**Proximity partners of human EHMT2 (G9a) by BioID in HEK293 cells**

EHMT2 (G9a) is a histone methyltransferase that mono- and dimethylates histone H3 lysine 9, a mark associated with gene silencing. In BioID, the bait is fused to a promiscuous biotin ligase (BirA*) that biotinylates nearby proteins, which are then captured on streptavidin beads. EHMT2-BirA*-Flag was expressed in HEK293 cells alongside an empty Flag vector and compared with pull-downs from cells expressing BirA*-Flag alone.

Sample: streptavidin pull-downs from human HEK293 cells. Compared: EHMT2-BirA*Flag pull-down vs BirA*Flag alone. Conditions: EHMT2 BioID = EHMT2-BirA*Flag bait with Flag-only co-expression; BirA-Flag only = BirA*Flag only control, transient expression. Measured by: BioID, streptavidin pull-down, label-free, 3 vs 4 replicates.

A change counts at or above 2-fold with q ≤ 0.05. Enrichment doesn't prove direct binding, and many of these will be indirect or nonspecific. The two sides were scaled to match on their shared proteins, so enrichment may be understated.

Of 1546 proteins tested, 374 were enriched.

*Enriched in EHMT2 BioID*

| Symbol | Factor |
| --- | --- |
| POGZ | 58× |
| ANP32E | 48× |
| KDM2A | 39× |
| GTF3C1 | 35× |
| ZNF512B | 34× |
| NAP1L4 | 28× |
| HMGB1 | 26× |
| MORC2 | 24× |
| NVL | 23× |
| PDS5B | 19× |
| WDR77 | 19× |
| CENPC | 19× |
| RBM33 | 18× |
| HAT1 | 18× |
| ZNF384 | 17× |
| CHAMP1 | 16× |
| PQBP1 | 16× |
| HMGB3 | 16× |
| ZBTB21 | 16× |
| ZNF280C | 15× |
| RFX5 | 15× |
| RIOK1 | 15× |
| BAZ1B | 15× |
| SUGP1 | 14× |
| SHMT2 | 14× |
| DACH1 | 14× |
| PTMA | 14× |
| GTF2F1 | 13× |
| KIF22 | 13× |
| SART3 | 12× |
| KIF4A | 12× |
| CHD8 | 12× |
| RBBP7 | 12× |
| NOSIP | 12× |
| REXO4 | 11× |
| ZNF512 | 11× |
| IPO7 | 11× |
| NR2C2 | 11× |
| ADNP | 11× |
| IK | 11× |
| PTPN2 | 11× |
| ZNF362 | 11× |
| PRPF31 | 11× |
| RBM10 | 10× |
| EXOSC7 | 10× |
| RTF1 | 10× |
| EP400 | 10× |
| SUPT5H | 10× |
| NSD2 | 10× |
| FOXK2 | 10× |
| NSRP1 | 10× |
| SETD7 | 9.9× |
| PSME3IP1 | 9.8× |
| CDCA5 | 9.6× |
| CRNKL1 | 9.5× |
| RNF113A | 9.4× |
| JUN | 9.4× |
| EYA3 | 9.3× |
| PRCC | 9.3× |
| TASOR | 9.2× |
| DDX24 | 9.2× |
| ZC3H8 | 9.2× |
| SRFBP1 | 9.1× |
| ARID3B | 9.1× |
| RADX | 9× |
| UNG | 8.9× |
| GIPC1 | 8.8× |
| TPX2 | 8.8× |
| NAP1L1 | 8.8× |
| METTL3 | 8.8× |
| PCCA | 8.6× |
| UTP14A | 8.6× |
| DDX41 | 8.6× |
| RIF1 | 8.5× |
| MTA2 | 8.5× |
| COLGALT1 | 8.4× |
| INCENP | 8.4× |
| CDCA2 | 8.4× |
| NELFE | 8.4× |
| SET/SETSIP | 8.4× |
| CS | 8.4× |
| HMG20A | 8.3× |
| POP1 | 8.2× |
| NOP14 | 8.1× |
| ZNF148 | 7.9× |
| ELF1 | 7.9× |
| GTF3C3 | 7.9× |
| NSD3 | 7.7× |
| CMTR1 | 7.7× |
| QKI | 7.7× |
| MFAP1 | 7.7× |
| ZKSCAN4 | 7.7× |
| ACACA | 7.6× |
| CCNT1 | 7.5× |
| SMARCA4 | 7.5× |
| NACA | 7.5× |
| WRNIP1 | 7.5× |
| GAPDH | 7.5× |
| CACTIN | 7.5× |
| PRPF6 | 7.4× |
| TERF2 | 7.2× |
| RRBP1 | 7.1× |
| SLX9 | 7.1× |
| NASP | 7× |
| PHF3 | 7× |
| RPS19BP1 | 6.9× |
| LSM3 | 6.9× |
| GTF2E1 | 6.9× |
| POP4 | 6.8× |
| CCDC137 | 6.8× |
| PRRC2B | 6.8× |
| H1-3 | 6.8× |
| KIAA1143 | 6.7× |
| C9orf78 | 6.7× |
| RBM22 | 6.7× |
| MTA1 | 6.6× |
| RHOG | 6.6× |
| PCCB | 6.6× |
| SUB1 | 6.5× |
| LIG3 | 6.5× |
| LSM2 | 6.4× |
| PRMT5 | 6.4× |
| HDGFL2 | 6.4× |
| WDR82 | 6.3× |
| DHX8 | 6.2× |
| RCOR1 | 6.2× |
| SDE2 | 6.1× |
| MAGOHB | 6.1× |
| GTSE1 | 6.1× |
| PRMT1 | 6.1× |
| LARP7 | 6.1× |
| UPF3B | 6.1× |
| TERF2IP | 6.1× |
| PIAS2 | 6× |
| KMT2A | 6× |
| PRPF3 | 6× |
| HEXIM1 | 6× |
| RFX1 | 5.9× |
| WIPI2 | 5.9× |
| GNL2 | 5.9× |
| SLU7 | 5.9× |
| PC | 5.9× |
| RAD51AP1 | 5.9× |
| DDX10 | 5.9× |
| PES1 | 5.9× |
| PPIL1 | 5.8× |
| GTF3C4 | 5.8× |
| XRCC1 | 5.8× |
| PPIL3 | 5.7× |
| RNASEH2B | 5.7× |
| ELOC | 5.7× |
| EXOSC1 | 5.7× |
| PRPF38A | 5.7× |
| BRD3 | 5.7× |
| ZCCHC8 | 5.6× |
| PINX1 | 5.6× |
| SMARCC1 | 5.5× |
| MCCC1 | 5.5× |
| WAPL | 5.5× |
| AHCTF1 | 5.5× |
| POLD3 | 5.5× |
| MCCC2 | 5.5× |
| TRIM33 | 5.5× |
| DDX42 | 5.5× |
| LRWD1 | 5.4× |
| SMNDC1 | 5.4× |
| GLYR1 | 5.4× |
| CBX3 | 5.3× |
| SMARCA5 | 5.2× |
| WDR83 | 5.2× |
| TRMT5 | 5.2× |
| C19orf47 | 5.2× |
| KIF2A | 5.2× |
| KATNA1 | 5.1× |
| GATAD2A | 5.1× |
| BAG3 | 5.1× |
| GTF3C5 | 5.1× |
| TMA16 | 5× |
| FRG1 | 5× |
| SNW1 | 5× |
| MPG | 4.9× |
| TOE1 | 4.9× |
| TDRD3 | 4.9× |
| SARS2 | 4.9× |
| POLDIP3 | 4.9× |
| NIPBL | 4.8× |
| DDX56 | 4.8× |
| DIDO1 | 4.8× |
| CSNK1D | 4.8× |
| BOP1 | 4.8× |
| BAZ1A | 4.8× |
| SLC4A1AP | 4.7× |
| BRD2 | 4.7× |
| EXOSC5 | 4.6× |
| SMARCE1 | 4.6× |
| NR2C1 | 4.6× |
| RP9 | 4.6× |
| CRKL | 4.6× |
| WDR70 | 4.6× |
| RSRC2 | 4.6× |
| BACC1 | 4.5× |
| PPIL4 | 4.4× |
| BCAS2 | 4.4× |
| MPP1 | 4.4× |
| ZNF174 | 4.3× |
| WBP11 | 4.3× |
| GABPA | 4.3× |
| STEEP1 | 4.2× |
| FEN1 | 4.2× |
| RNF2 | 4.2× |
| PUS7 | 4.2× |
| PLK1 | 4.2× |
| PABPN1 | 4.2× |
| CCNB1 | 4.2× |
| EXOSC10 | 4.2× |
| WDR3 | 4.2× |
| FLYWCH2 | 4.1× |
| DDX27 | 4.1× |
| CPSF7 | 4.1× |
| C5orf24 | 4.1× |
| CSNK2A1/CSNK2A3 | 4× |
| SRPK2 | 4× |
| ZNF622 | 4× |
| USP36 | 4× |
| MSH6 | 3.9× |
| TRIM28 | 3.9× |
| STUB1 | 3.9× |
| BAZ2A | 3.8× |
| EXOSC4 | 3.8× |
| RPRD2 | 3.8× |
| GTPBP4 | 3.8× |
| HDGF | 3.7× |
| GTF2I | 3.7× |
| CFDP1 | 3.7× |
| NAE1 | 3.7× |
| AQR | 3.7× |
| FAM120A | 3.7× |
| PRRC2A | 3.6× |
| ZMYM2 | 3.5× |
| PPIL2 | 3.5× |
| SCML2 | 3.5× |
| EPS8 | 3.5× |
| C1orf52 | 3.5× |
| ORC2 | 3.4× |
| SART1 | 3.4× |
| NUP155 | 3.4× |
| XRCC6 | 3.4× |
| LZIC | 3.4× |
| GLUD1/GLUD2 | 3.4× |
| EXOSC3 | 3.4× |
| SMARCC2 | 3.3× |
| PPM1G | 3.3× |
| H1-2 | 3.3× |
| UBA3 | 3.3× |
| RBM26 | 3.3× |
| GATAD2B | 3.2× |
| H1-0 | 3.2× |
| NOL6 | 3.2× |
| IPO9 | 3.2× |
| NCK1 | 3.2× |
| FAM50A | 3.2× |
| UBE2O | 3.1× |
| PRPF4 | 3.1× |
| DHX38 | 3.1× |
| CHD4 | 3.1× |
| EXOSC2 | 3.1× |
| SKP1 | 3.1× |
| PPP1CB | 3.1× |
| BRD4 | 3.1× |
| EXOSC9 | 3.1× |
| SPIN1 | 3× |
| RPS28 | 3× |
| MAPRE1 | 2.9× |
| PARP1 | 2.9× |
| LSM8 | 2.9× |
| KDM1B | 2.9× |
| NKAP | 2.9× |
| SAP30BP | 2.9× |
| HSPA1B/HSPA1A | 2.9× |
| NCBP2 | 2.8× |
| DNMT1 | 2.8× |
| RPL37A | 2.8× |
| SMCHD1 | 2.8× |
| SF3B2 | 2.8× |
| SNRPA1 | 2.8× |
| KIF23 | 2.8× |
| PDCD5 | 2.8× |
| SCFD1 | 2.8× |
| MKI67 | 2.8× |
| CPSF6 | 2.8× |
| SPAG7 | 2.7× |
| FIP1L1 | 2.7× |
| PPAN | 2.7× |
| CSNK2A2 | 2.7× |
| TFIP11 | 2.7× |
| DEK | 2.7× |
| DHX16 | 2.7× |
| CWF19L1 | 2.6× |
| RBBP6 | 2.6× |
| SMAP | 2.6× |
| SLTM | 2.6× |
| HSPA5 | 2.6× |
| NPM3 | 2.6× |
| PHAX | 2.6× |
| RBBP4 | 2.6× |
| KPNA1 | 2.6× |
| XRCC5 | 2.6× |
| CCAR2 | 2.5× |
| UFD1 | 2.4× |
| MRTFB | 2.4× |
| NUMA1 | 2.4× |
| HMGA1 | 2.4× |
| PPP1R10 | 2.4× |
| PSIP1 | 2.4× |
| HP1BP3 | 2.3× |
| GTF2F2 | 2.3× |
| ZC3H11A | 2.3× |
| CRK | 2.3× |
| MDC1 | 2.3× |
| SSB | 2.2× |
| DIS3 | 2.2× |
| HNRNPD | 2.2× |
| SARNP | 2.2× |
| DNAJC9 | 2.2× |
| PABPC4 | 2.2× |
| SNRPD1 | 2.2× |
| ILKAP | 2.2× |
| ZNF207 | 2.2× |
| TRIR | 2.1× |
| HCFC1 | 2.1× |
| HSPA8 | 2.1× |
| CDC5L | 2× |
| EIF4H | 2× |
| ZNF638 | 2× |

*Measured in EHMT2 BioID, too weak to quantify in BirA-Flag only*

| Gene | Replicates detected |
| --- | --- |
| EHMT2 | 3/3 |
| FBLL1 | 3/3 |
| NFIA | 3/3 |
| CDYL | 3/3 |
| CBX8 | 3/3 |
| DDX49 | 3/3 |
| ATF7IP | 3/3 |
| HOXB9 | 3/3 |
| RAI1 | 3/3 |
| CUX1 | 3/3 |
| ZNF8 | 3/3 |
| ZFP91 | 3/3 |
| GTF2B | 3/3 |
| CBX4 | 3/3 |
| LIN54 | 3/3 |
| MCM10 | 3/3 |
| EHMT1 | 3/3 |
| WBP4 | 3/3 |
| CBX2 | 3/3 |
| YY2 | 3/3 |
| DNAJC17 | 3/3 |
| HOXA10 | 3/3 |
| ZMYM3 | 3/3 |
| CLNS1A | 3/3 |
| SRBD1 | 3/3 |
| BHLHA15 | 3/3 |
| GATA4 | 3/3 |
| NCBP3 | 3/3 |
| RSBN1L | 3/3 |
| ZNF346 | 3/3 |
| FRA10AC1 | 3/3 |
| TBCA | 3/3 |
| RBM5 | 3/3 |
| SATB1 | 3/3 |
| ESS2 | 3/3 |
| MYBL2 | 3/3 |
| KDM2B | 3/3 |
| MNX1 | 3/3 |
| RECQL5 | 3/3 |
| CHD7 | 3/3 |

Enriched proteins are mostly nuclear chromatin factors, including the known EHMT2 partner CDYL, ATF7IP and POGZ, plus the Polycomb protein CBX8 and many zinc-finger transcription factors. The bait itself, EHMT2, was detected only in the bait pull-downs.